**Whole-cell proteome of wild-type Saccharomyces cerevisiae at 48 versus 24 hours of growth**

As glucose is exhausted, yeast shifts from fermentation to respiration of ethanol and acetate and then enters stationary phase. Whole-cell proteomes of wild-type cells grown for 48 hours, in early stationary phase, were compared with those at 24 hours, at entry to stationary phase.

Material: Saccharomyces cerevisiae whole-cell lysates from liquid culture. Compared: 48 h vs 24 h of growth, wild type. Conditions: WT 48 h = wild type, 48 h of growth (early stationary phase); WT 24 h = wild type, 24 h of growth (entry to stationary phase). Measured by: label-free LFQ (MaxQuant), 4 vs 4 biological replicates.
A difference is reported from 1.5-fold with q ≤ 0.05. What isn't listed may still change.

Of 1593 proteins tested, 31 were higher and 2 lower in “WT 48 h” than in “WT 24 h”.

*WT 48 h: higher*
- ICL1 [P28240] | 260×
- MLS1 [P30952] | 15×
- PDH1 [Q12428] | 9.4×
- MDH2 [P22133] | 9.3×
- IDP2 [P41939] | 8.3×
- AGX1 [P43567] | 6.2×
- POT1 [P27796] | 5.3×
- ACS1 [Q01574] | 4.8×
- GUT2 [P32191] | 4.4×
- YMR31 [P19955] | 4×
- SDH2 [P21801] | 3.8×
- NDE1 [P40215] | 3.4×
- CIT1 [P00890] | 3.2×
- QCR7 [P00128] | 3.1×
- IDH1 [P28834] | 3×
- ACH1 [P32316] | 3×
- CIT2 [P08679] | 3×
- MDH1 [P17505] | 2.4×
- NDI1 [P32340] | 2.3×
- SNZ1 [Q03148] | 2.2×
- RIM1 [P32445] | 2.2×
- MIR1 [P23641] | 2.2×
- OM45 [P16547] | 2.1×
- PYC1 [P11154] | 2.1×
- FUM1 [P08417] | 2×
- IDH2 [P28241] | 2×
- KGD1 [P20967] | 1.9×

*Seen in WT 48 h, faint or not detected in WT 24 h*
- COX9 [P07255] | 4/4 replicates
- RSM25 [P40496] | 4/4 replicates
- SDH3 [P33421] | 4/4 replicates
- NAM7 [P30771] | 4/4 replicates

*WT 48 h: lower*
- TOH1 [P46992] | 9×
- RPS6B/RPS6A [P0CX38] | 1.7×

The rises are dominated by glucose-repressed pathways: the glyoxylate cycle (ICL1, MLS1, MDH2, CIT2), acetate activation (ACS1), and TCA-cycle and respiratory-chain subunits (CIT1, IDH1, SDH2, QCR7, NDE1). ICL1 is barely detectable at 24 hours, which explains its very large fold change.